**Proteome of primary mast cells sorted from human skin (1 to 364 of 2918)**

Connective tissue-type mast cells were sorted from human skin and analysed whole by mass spectrometry. Mast cells sit in tissues that face the environment, and they store proteases, proteoglycans and amines in secretory granules that are released on activation. Peptides were dimethyl-labelled and fractionated before analysis.

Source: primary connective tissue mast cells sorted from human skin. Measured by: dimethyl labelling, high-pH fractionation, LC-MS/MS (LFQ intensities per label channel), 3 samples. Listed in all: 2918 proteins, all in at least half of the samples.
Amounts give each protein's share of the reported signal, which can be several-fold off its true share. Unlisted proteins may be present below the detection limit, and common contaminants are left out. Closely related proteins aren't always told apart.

| gene name | description | abundance (%) |
| --- | --- | --- |
| VIM | Vimentin | 7.4 |
| TPSAB1/TPSB2 | Tryptase alpha/beta-1 | 6.6 |
| CPA3 | Mast cell carboxypeptidase A | 4.4 |
| CTSG | Cathepsin G | 3.5 |
| CMA1 | Chymase | 2.3 |
| ACTB | Actin beta | 2 |
| LMNA | Prelamin-A/C | 2 |
| H4C1 | Histone H4 | 1.5 |
| VAT1 | Synaptic vesicle membrane protein VAT-1 homolog | 1.4 |
| ANXA1 | Annexin A1 | 1.4 |
| AHNAK | Neuroblast differentiation-associated protein AHNAK | 1.3 |
| H2BC13/H2BC14/H2BC15/… | Histone H2B type 1-L | 1.2 |
| PRDX1 | Peroxiredoxin-1 | 1.1 |
| H3C15/H3-4/H3-3A/… | Histone H3.2 | 0.76 |
| CAPG | Macrophage-capping protein | 0.76 |
| PRDX6 | Peroxiredoxin-6 | 0.72 |
| IQGAP1 | Ras GTPase-activating-like protein IQGAP1 | 0.71 |
| SERPINB1 | Leukocyte elastase inhibitor | 0.68 |
| TPI1 | Triosephosphate isomerase | 0.67 |
| PKM | Pyruvate kinase PKM | 0.59 |
| PGK1 | Phosphoglycerate kinase 1 | 0.59 |
| PEBP1 | Phosphatidylethanolamine-binding protein 1 | 0.56 |
| ALDH1A1 | Aldehyde dehydrogenase 1A1 | 0.56 |
| ANXA6 | Annexin A6 | 0.54 |
| GAPDH | Glyceraldehyde-3-phosphate dehydrogenase | 0.52 |
| S100A6 | Protein S100-A6 | 0.52 |
| MAOB | Amine oxidase [flavin-containing] B | 0.51 |
| VWA5A | von Willebrand factor A domain-containing protein 5A | 0.5 |
| HEXB | Beta-hexosaminidase subunit beta | 0.48 |
| LCP1 | Plastin-2 | 0.47 |
| ANXA2/ANXA2P2 | Annexin A2 | 0.46 |
| ACTN4 | Alpha-actinin-4 | 0.46 |
| ENO1 | Alpha-enolase | 0.45 |
| ATP5F1A | ATP synthase F(1) complex subunit alpha, mitochondrial | 0.44 |
| EEF1A1P5/EEF1A1 | Putative elongation factor 1-alpha-like 3 | 0.43 |
| LGALS3 | Galectin-3 | 0.43 |
| S100A4 | Protein S100-A4 | 0.43 |
| MSN | Moesin | 0.43 |
| RPS27A | Ubiquitin-ribosomal protein eS31 fusion protein | 0.42 |
| SPTAN1 | Spectrin alpha chain, non-erythrocytic 1 | 0.41 |
| ATP5F1B | ATP synthase F(1) complex subunit beta, mitochondrial | 0.41 |
| PPIA | Peptidyl-prolyl cis-trans isomerase A | 0.39 |
| HSPA1B/HSPA1A | Heat shock 70 kDa protein 1B | 0.38 |
| CAP1 | Adenylyl cyclase-associated protein 1 | 0.38 |
| GPNMB | Transmembrane glycoprotein NMB | 0.36 |
| CTSD | Cathepsin D | 0.35 |
| HSPA8 | Heat shock cognate 71 kDa protein | 0.33 |
| ALDOA | Fructose-bisphosphate aldolase A | 0.32 |
| ANXA5 | Annexin A5 | 0.32 |
| GZMH | Granzyme H | 0.31 |
| MYH9 | Myosin-9 | 0.31 |
| H2AX | Histone H2AX | 0.31 |
| CD44 | CD44 antigen | 0.3 |
| CLIC1 | Chloride intracellular channel protein 1 | 0.29 |
| YWHAZ | 14-3-3 protein zeta/delta | 0.29 |
| PFN1 | Profilin-1 | 0.28 |
| YWHAE | 14-3-3 protein epsilon | 0.28 |
| PLEC | Plectin | 0.28 |
| NIBAN2 | Protein Niban 2 | 0.28 |
| HSPA5 | Endoplasmic reticulum chaperone BiP | 0.28 |
| GM2A | Ganglioside GM2 activator | 0.28 |
| HSP90AA1 | Heat shock protein HSP 90-alpha | 0.27 |
| FLII | Protein flightless-1 homolog | 0.27 |
| GNAI2 | Guanine nucleotide-binding protein G(i) subunit alpha-2 | 0.26 |
| DPYSL2 | Dihydropyrimidinase-related protein 2 | 0.26 |
| GSN | Gelsolin | 0.25 |
| IQGAP2 | Ras GTPase-activating-like protein IQGAP2 | 0.25 |
| NPC2 | NPC intracellular cholesterol transporter 2 | 0.25 |
| SPTBN1 | Spectrin beta chain, non-erythrocytic 1 | 0.24 |
| LDHB | L-lactate dehydrogenase B chain | 0.22 |
| P4HB | Protein disulfide-isomerase | 0.22 |
| LGALS1 | Galectin-1 | 0.22 |
| GLUD1 | Glutamate dehydrogenase 1, mitochondrial | 0.22 |
| HSP90B1 | Endoplasmin | 0.21 |
| TLN1 | Talin-1 | 0.21 |
| CALM3/CALM2/CALM1 | Calmodulin-3 | 0.2 |
| VCL | Vinculin | 0.2 |
| RHOG | Rho-related GTP-binding protein RhoG | 0.2 |
| CFL1 | Cofilin-1 | 0.2 |
| BASP1 | Brain acid soluble protein 1 | 0.2 |
| TUBB4B | Tubulin beta-4B chain | 0.19 |
| HPGD | 15-hydroxyprostaglandin dehydrogenase [NAD(+)] | 0.19 |
| LDHA | L-lactate dehydrogenase A chain | 0.19 |
| CANX | Calnexin | 0.18 |
| CSE1L | Exportin-2 | 0.18 |
| GSR | Glutathione reductase, mitochondrial | 0.18 |
| PDIA3 | Protein disulfide-isomerase A3 | 0.17 |
| PSAP | Prosaposin | 0.17 |
| ESYT1 | Extended synaptotagmin-1 | 0.17 |
| FLNA | Filamin-A | 0.17 |
| TALDO1 | Transaldolase | 0.17 |
| UBA1 | Ubiquitin-like modifier-activating enzyme 1 | 0.17 |
| SERPINA1 | Alpha-1-antitrypsin | 0.17 |
| RAB27B | Ras-related protein Rab-27B | 0.16 |
| CTSB | Cathepsin B | 0.16 |
| SOD1 | Superoxide dismutase [Cu-Zn] | 0.16 |
| TAGLN2 | Transgelin-2 | 0.16 |
| CD63 | CD63 antigen | 0.16 |
| RNH1 | Ribonuclease inhibitor | 0.16 |
| RAC2 | Rac family small GTPase 2 | 0.15 |
| GNB1 | Guanine nucleotide-binding protein G(I)/G(S)/G(T) subunit beta-1 | 0.15 |
| CLTC | Clathrin heavy chain 1 | 0.15 |
| ANXA11 | Annexin A11 | 0.15 |
| ACO2 | Aconitate hydratase, mitochondrial | 0.15 |
| MYL6 | Myosin light polypeptide 6 | 0.15 |
| PTGS1 | Prostaglandin G/H synthase 1 | 0.15 |
| HSPD1 | 60 kDa heat shock protein, mitochondrial | 0.15 |
| TPM4 | Tropomyosin alpha-4 chain | 0.14 |
| HADHA | Trifunctional enzyme subunit alpha, mitochondrial | 0.14 |
| GBE1 | 1,4-alpha-glucan-branching enzyme | 0.14 |
| NCL | Nucleolin | 0.14 |
| SMC3 | Structural maintenance of chromosomes protein 3 | 0.14 |
| SGSH | N-sulphoglucosamine sulphohydrolase | 0.14 |
| ANXA4 | Annexin A4 | 0.14 |
| PPIB | Peptidyl-prolyl cis-trans isomerase B | 0.14 |
| LAMP1 | Lysosome-associated membrane glycoprotein 1 | 0.13 |
| VCP | Transitional endoplasmic reticulum ATPase | 0.13 |
| TUBA4A | Tubulin alpha-4A chain | 0.13 |
| WDR1 | WD repeat-containing protein 1 | 0.13 |
| PRDX3 | Thioredoxin-dependent peroxide reductase, mitochondrial | 0.13 |
| GDI2 | Rab GDP dissociation inhibitor beta | 0.13 |
| AKR1A1 | Aldo-keto reductase family 1 member A1 | 0.13 |
| MDH1 | Malate dehydrogenase, cytoplasmic | 0.13 |
| AKR1B1 | Aldo-keto reductase family 1 member B1 | 0.13 |
| DYNC1H1 | Cytoplasmic dynein 1 heavy chain 1 | 0.12 |
| MDH2 | Malate dehydrogenase, mitochondrial | 0.12 |
| EEF2 | Elongation factor 2 | 0.12 |
| GNS | N-acetylglucosamine-6-sulfatase | 0.12 |
| VDAC1 | Non-selective voltage-gated ion channel VDAC1 | 0.12 |
| COQ6 | Ubiquinone biosynthesis monooxygenase COQ6, mitochondrial | 0.12 |
| ARHGDIB | Rho GDP-dissociation inhibitor 2 | 0.12 |
| HEXA | Beta-hexosaminidase subunit alpha | 0.12 |
| ACTBL2 | Beta-actin-like protein 2 | 0.12 |
| YWHAB | 14-3-3 protein beta/alpha | 0.12 |
| PTPRC | Receptor-type tyrosine-protein phosphatase C | 0.11 |
| HSPA9 | Stress-70 protein, mitochondrial | 0.11 |
| RAB7A | Ras-related protein Rab-7a | 0.11 |
| CAVIN2 | Caveolae-associated protein 2 | 0.11 |
| ARHGDIA | Rho GDP-dissociation inhibitor 1 | 0.11 |
| TUBA1C | Tubulin alpha-1C chain | 0.11 |
| CYB5R3 | NADH-cytochrome b5 reductase 3 | 0.11 |
| PTPN6 | Tyrosine-protein phosphatase non-receptor type 6 | 0.11 |
| ATP1A1 | Sodium/potassium-transporting ATPase subunit alpha-1 | 0.1 |
| HSPE1 | 10 kDa heat shock protein, mitochondrial | 0.1 |
| LRPPRC | Leucine-rich PPR motif-containing protein, mitochondrial | 0.1 |
| NPM1 | Nucleophosmin | 0.1 |
| STXBP2 | Syntaxin-binding protein 2 | 0.1 |
| HNRNPA2B1 | Heterogeneous nuclear ribonucleoproteins A2/B1 | 0.1 |
| HP1BP3 | Heterochromatin protein 1-binding protein 3 | 0.1 |
| S100A11 | Protein S100-A11 | 0.1 |
| ACTR3 | Actin-related protein 3 | 0.098 |
| HNRNPD | Heterogeneous nuclear ribonucleoprotein D0 | 0.096 |
| GANAB | Neutral alpha-glucosidase AB | 0.096 |
| CSTB | Cystatin-B | 0.095 |
| XRCC6 | X-ray repair cross-complementing protein 6 | 0.094 |
| HNRNPK | Heterogeneous nuclear ribonucleoprotein K | 0.094 |
| TXN | Thioredoxin | 0.094 |
| VDAC2 | Non-selective voltage-gated ion channel VDAC2 | 0.093 |
| PGAM1 | Phosphoglycerate mutase 1 | 0.093 |
| MACROH2A1 | Core histone macro-H2A.1 | 0.091 |
| SLC25A5 | ADP/ATP translocase 2 | 0.091 |
| ACADVL | Very long-chain specific acyl-CoA dehydrogenase, mitochondrial | 0.09 |
| HADHB | Trifunctional enzyme subunit beta, mitochondrial | 0.089 |
| TKT | Transketolase | 0.089 |
| DDAH2 | Putative hydrolase DDAH2 | 0.088 |
| PCBP1 | Poly(rC)-binding protein 1 | 0.087 |
| ARPC2 | Actin-related protein 2/3 complex subunit 2 | 0.086 |
| CAPZB | F-actin-capping protein subunit beta | 0.086 |
| YWHAQ | 14-3-3 protein theta | 0.082 |
| RAB11B/RAB11A | Ras-related protein Rab-11B | 0.081 |
| UNC13D | Protein unc-13 homolog D | 0.081 |
| HK1 | Hexokinase-1 | 0.081 |
| MAPRE1 | Microtubule-associated protein RP/EB family member 1 | 0.08 |
| PRKCSH | Glucosidase 2 subunit beta | 0.08 |
| CCT8 | T-complex protein 1 subunit theta | 0.08 |
| IMMT | MICOS complex subunit MIC60 | 0.079 |
| ARPC4 | Actin-related protein 2/3 complex subunit 4 | 0.079 |
| CAPN1 | Calpain-1 catalytic subunit | 0.079 |
| CD9 | CD9 antigen | 0.079 |
| PEPD | Xaa-Pro dipeptidase | 0.078 |
| NUMA1 | Nuclear mitotic apparatus protein 1 | 0.077 |
| LPCAT2 | Lysophosphatidylcholine acyltransferase 2 | 0.076 |
| KIT | Mast/stem cell growth factor receptor Kit | 0.075 |
| ARPC1B | Actin-related protein 2/3 complex subunit 1B | 0.075 |
| RHOA/RHOC | Transforming protein RhoA | 0.074 |
| GOT2 | Aspartate aminotransferase, mitochondrial | 0.073 |
| CRYZ | Quinone oxidoreductase | 0.073 |
| HSPA6/HSPA7 | Heat shock 70 kDa protein 6 | 0.072 |
| RENBP | N-acylglucosamine 2-epimerase | 0.072 |
| IGKC | Immunoglobulin kappa constant | 0.071 |
| DBI | Acyl-CoA-binding protein | 0.07 |
| PRDX2 | Peroxiredoxin-2 | 0.07 |
| ARHGAP1 | Rho GTPase-activating protein 1 | 0.07 |
| IDH1 | Isocitrate dehydrogenase [NADP] cytoplasmic | 0.07 |
| CD59 | CD59 glycoprotein | 0.07 |
| ATP2A2 | Sarcoplasmic/endoplasmic reticulum calcium ATPase 2 | 0.069 |
| OGDH | 2-oxoglutarate dehydrogenase complex component E1 | 0.069 |
| RAB6A | Ras-related protein Rab-6A | 0.069 |
| HSD17B4 | Peroxisomal multifunctional enzyme type 2 | 0.069 |
| SERPINA3 | Alpha-1-antichymotrypsin | 0.069 |
| PRKAR1A | cAMP-dependent protein kinase type I-alpha regulatory subunit | 0.069 |
| SET/SETSIP | Protein SET | 0.068 |
| ESD | S-formylglutathione hydrolase | 0.067 |
| SLC25A3 | Solute carrier family 25 member 3 | 0.067 |
| HNRNPC | Heterogeneous nuclear ribonucleoproteins C1/C2 | 0.067 |
| LMNB1 | Lamin-B1 | 0.066 |
| ILF3 | Interleukin enhancer-binding factor 3 | 0.066 |
| H2BC26 | Histone H2B type 3-B | 0.066 |
| RAB32 | Ras-related protein Rab-32 | 0.066 |
| SFN | 14-3-3 protein sigma | 0.064 |
| GUSB | Beta-glucuronidase | 0.064 |
| S100A10 | Protein S100-A10 | 0.064 |
| IDH2 | Isocitrate dehydrogenase [NADP], mitochondrial | 0.064 |
| RAP1B/RAP1BL | Ras-related protein Rap-1b | 0.064 |
| SFXN3 | Sideroflexin-3 | 0.064 |
| GPI | Glucose-6-phosphate isomerase | 0.063 |
| ADH5 | Alcohol dehydrogenase class-3 | 0.063 |
| RPLP2 | Large ribosomal subunit protein P2 | 0.063 |
| FERMT3 | Fermitin family homolog 3 | 0.062 |
| MBOAT7 | Membrane-bound acylglycerophosphatidylinositol O-acyltransferase MBOAT7 | 0.062 |
| CALB2 | Calretinin | 0.062 |
| SEPTIN2 | Septin-2 | 0.061 |
| GZMB | Granzyme B | 0.061 |
| CALR | Calreticulin | 0.061 |
| FTH1 | Ferritin heavy chain | 0.061 |
| ACAA2 | 3-ketoacyl-CoA thiolase, mitochondrial | 0.061 |
| EEA1 | Early endosome antigen 1 | 0.061 |
| ANXA7 | Annexin A7 | 0.061 |
| PGM2 | Phosphopentomutase | 0.06 |
| NNT | NAD(P) transhydrogenase, mitochondrial | 0.059 |
| ACTR2 | Actin-related protein 2 | 0.059 |
| RELA | Transcription factor p65 | 0.059 |
| VPS35 | Vacuolar protein sorting-associated protein 35 | 0.059 |
| RPS3 | Small ribosomal subunit protein uS3 | 0.059 |
| PHB1 | Prohibitin 1 | 0.058 |
| SEPTIN11 | Septin-11 | 0.058 |
| ST13/ST13P5/ST13P4 | Hsc70-interacting protein | 0.058 |
| UQCRC1 | Cytochrome b-c1 complex subunit 1, mitochondrial | 0.058 |
| ATP2A3 | Sarcoplasmic/endoplasmic reticulum calcium ATPase 3 | 0.058 |
| LMNB2 | Lamin-B2 | 0.058 |
| YWHAG | 14-3-3 protein gamma | 0.057 |
| RPS9 | Small ribosomal subunit protein uS4 | 0.057 |
| HSP90AB1 | Heat shock protein HSP 90-beta | 0.057 |
| DPP4 | Dipeptidyl peptidase 4 | 0.057 |
| DDB1 | DNA damage-binding protein 1 | 0.056 |
| H2AZ2/H2AZ1 | Histone H2A.V | 0.056 |
| STIP1 | Stress-induced-phosphoprotein 1 | 0.056 |
| BTK | Tyrosine-protein kinase BTK | 0.056 |
| ATP5PO | ATP synthase peripheral stalk subunit OSCP, mitochondrial | 0.055 |
| SH3BGRL3 | SH3 domain-binding glutamic acid-rich-like protein 3 | 0.055 |
| GLOD4 | Glyoxalase domain-containing protein 4 | 0.055 |
| SFPQ | Splicing factor, proline- and glutamine-rich | 0.055 |
| GPX1 | Glutathione peroxidase 1 | 0.055 |
| DLST | Dihydrolipoyllysine-residue succinyltransferase component of 2-oxoglutarate dehydrogenase complex, mitochondrial | 0.055 |
| SERPINB6 | Serpin B6 | 0.054 |
| RAB1A | Ras-related protein Rab-1A | 0.054 |
| PARK7 | Parkinson disease protein 7 | 0.054 |
| MTHFD1 | C-1-tetrahydrofolate synthase, cytoplasmic | 0.054 |
| CS | Citrate synthase, mitochondrial | 0.053 |
| PSME1 | Proteasome activator complex subunit 1 | 0.053 |
| RAD23B | UV excision repair protein RAD23 homolog B | 0.053 |
| COTL1 | Coactosin-like protein | 0.052 |
| HNRNPM | Heterogeneous nuclear ribonucleoprotein M | 0.052 |
| ALOX5 | Polyunsaturated fatty acid 5-lipoxygenase | 0.052 |
| PRKDC | DNA-dependent protein kinase catalytic subunit | 0.052 |
| SLC25A24 | Mitochondrial adenyl nucleotide antiporter SLC25A24 | 0.052 |
| H1-4 | Histone H1.4 | 0.052 |
| PDIA4 | Protein disulfide-isomerase A4 | 0.051 |
| HSD17B10 | 3-hydroxyacyl-CoA dehydrogenase type-2 | 0.051 |
| ALDH9A1 | 4-trimethylaminobutyraldehyde dehydrogenase | 0.051 |
| XRCC5 | X-ray repair cross-complementing protein 5 | 0.051 |
| NME1 | Nucleoside diphosphate kinase A | 0.051 |
| ATL3 | Atlastin-3 | 0.051 |
| PHB2 | Prohibitin-2 | 0.05 |
| ETFA | Electron transfer flavoprotein subunit alpha, mitochondrial | 0.05 |
| SEPTIN7 | Septin-7 | 0.05 |
| PRCP | Lysosomal Pro-X carboxypeptidase | 0.05 |
| AK3 | GTP:AMP phosphotransferase AK3, mitochondrial | 0.05 |
| UQCRC2 | Cytochrome b-c1 complex subunit 2, mitochondrial | 0.049 |
| HNRNPU | Heterogeneous nuclear ribonucleoprotein U | 0.049 |
| CAPNS1 | Calpain small subunit 1 | 0.049 |
| SEPTIN9 | Septin-9 | 0.049 |
| HSPB1 | Heat shock protein beta-1 | 0.049 |
| RAN | GTP-binding nuclear protein Ran | 0.049 |
| TCP1 | T-complex protein 1 subunit alpha | 0.049 |
| ARF3 | ADP-ribosylation factor 3 | 0.048 |
| RTN4 | Reticulon-4 | 0.048 |
| GDI1 | Rab GDP dissociation inhibitor alpha | 0.048 |
| RPN1 | Dolichyl-diphosphooligosaccharide--protein glycosyltransferase subunit 1 | 0.048 |
| ECH1 | Delta(3,5)-Delta(2,4)-dienoyl-CoA isomerase, mitochondrial | 0.048 |
| GNAS | Guanine nucleotide-binding protein G(s) subunit alpha isoforms short | 0.048 |
| ANP32A | Acidic leucine-rich nuclear phosphoprotein 32 family member A | 0.047 |
| STX3 | Syntaxin-3 | 0.047 |
| RPL8 | Large ribosomal subunit protein uL2 | 0.047 |
| CCT4 | T-complex protein 1 subunit delta | 0.046 |
| CCT3 | T-complex protein 1 subunit gamma | 0.046 |
| PARP1 | Poly [ADP-ribose] polymerase 1 | 0.046 |
| SPTB | Spectrin beta chain, erythrocytic | 0.046 |
| HNRNPL | Heterogeneous nuclear ribonucleoprotein L | 0.046 |
| ARL8B | ADP-ribosylation factor-like protein 8B | 0.046 |
| SDHA | Succinate dehydrogenase [ubiquinone] flavoprotein subunit, mitochondrial | 0.046 |
| TUFM | Elongation factor Tu, mitochondrial | 0.045 |
| ACLY | ATP-citrate synthase | 0.045 |
| HNRNPH1 | Heterogeneous nuclear ribonucleoprotein H | 0.045 |
| DDX39B | Spliceosome RNA helicase DDX39B | 0.045 |
| RPL7 | Large ribosomal subunit protein uL30 | 0.044 |
| RPLP0/RPLP0P6 | Large ribosomal subunit protein uL10 | 0.044 |
| GSTO1 | Glutathione S-transferase omega-1 | 0.043 |
| DDX17 | Probable ATP-dependent RNA helicase DDX17 | 0.043 |
| RPN2 | Dolichyl-diphosphooligosaccharide--protein glycosyltransferase subunit 2 | 0.043 |
| EIF4A2 | Eukaryotic initiation factor 4A-II | 0.043 |
| DOCK2 | Dedicator of cytokinesis protein 2 | 0.043 |
| APMAP | Adipocyte plasma membrane-associated protein | 0.043 |
| MT-CO2 | Cytochrome c oxidase subunit 2 | 0.042 |
| ITGB1 | Integrin beta-1 | 0.042 |
| BCAP31 | B-cell receptor-associated protein 31 | 0.042 |
| PGD | 6-phosphogluconate dehydrogenase, decarboxylating | 0.042 |
| APEX1 | DNA repair nuclease/redox regulator APEX1 | 0.042 |
| DHX9 | ATP-dependent RNA helicase A | 0.042 |
| RPS18 | Small ribosomal subunit protein uS13 | 0.041 |
| RPS2 | Small ribosomal subunit protein uS5 | 0.041 |
| VPS13C | Intermembrane lipid transfer protein VPS13C | 0.041 |
| DECR1 | 2,4-dienoyl-CoA reductase [(3E)-enoyl-CoA-producing], mitochondrial | 0.041 |
| RPS3A | Small ribosomal subunit protein eS1 | 0.041 |
| PDCD6IP | Programmed cell death 6-interacting protein | 0.041 |
| CCT7 | T-complex protein 1 subunit eta | 0.04 |
| HMGB1/HMGB1P1 | High mobility group protein B1 | 0.04 |
| RPSA | Small ribosomal subunit protein uS2 | 0.04 |
| CCT6A | T-complex protein 1 subunit zeta | 0.04 |
| ETFB | Electron transfer flavoprotein subunit beta | 0.04 |
| ATP5PB | ATP synthase peripheral stalk subunit b, mitochondrial | 0.04 |
| ENDOD1 | Endonuclease domain-containing 1 protein | 0.04 |
| CCT2 | T-complex protein 1 subunit beta | 0.04 |
| FLNB | Filamin-B | 0.039 |
| GNB2 | Guanine nucleotide-binding protein G(I)/G(S)/G(T) subunit beta-2 | 0.039 |
| PDIA6 | Protein disulfide-isomerase A6 | 0.039 |
| BANF1 | Barrier-to-autointegration factor | 0.039 |
| RPS4X | Small ribosomal subunit protein eS4, X isoform | 0.039 |
| NONO | Non-POU domain-containing octamer-binding protein | 0.039 |
| TSPO | Translocator protein | 0.039 |
| PGM1 | Phosphoglucomutase-1 | 0.039 |
| PRDX5 | Peroxiredoxin-5, mitochondrial | 0.039 |
| NHERF1 | Na(+)/H(+) exchange regulatory cofactor NHE-RF1 | 0.038 |
| HBB | Hemoglobin subunit beta | 0.038 |
| CAND1 | Cullin-associated NEDD8-dissociated protein 1 | 0.038 |
| CCT5 | T-complex protein 1 subunit epsilon | 0.038 |
| SERPINB9 | Serpin B9 | 0.038 |
| FUBP1 | Far upstream element-binding protein 1 | 0.038 |
| COPA | Coatomer subunit alpha | 0.038 |
| ACADS | Short-chain specific acyl-CoA dehydrogenase, mitochondrial | 0.037 |
| LTF | Lactotransferrin | 0.037 |
| CTSC | Dipeptidyl peptidase 1 | 0.037 |
| LXN | Latexin | 0.037 |
| VDAC3 | Non-selective voltage-gated ion channel VDAC3 | 0.037 |
| MAN2C1 | Alpha-mannosidase 2C1 | 0.036 |
| BLVRA | Biliverdin reductase A | 0.036 |
| ASAH1 | Acid ceramidase | 0.036 |
| PCYOX1 | Prenylcysteine oxidase 1 | 0.036 |
| UBE2N/UBE2NL | Ubiquitin-conjugating enzyme E2 N | 0.036 |
| SYNCRIP | Heterogeneous nuclear ribonucleoprotein Q | 0.036 |
| RACK1 | Small ribosomal subunit protein RACK1 | 0.036 |
| HNRNPUL2 | Heterogeneous nuclear ribonucleoprotein U-like protein 2 | 0.036 |
| TUBB | Tubulin beta chain | 0.036 |
| CAT | Catalase | 0.036 |

Tryptase, mast cell carboxypeptidase A3, cathepsin G and chymase are among the five most abundant proteins, together with vimentin. These neutral proteases mark skin mast cells as the chymase-containing connective tissue type. Monoamine oxidase B and beta-hexosaminidase also rank high.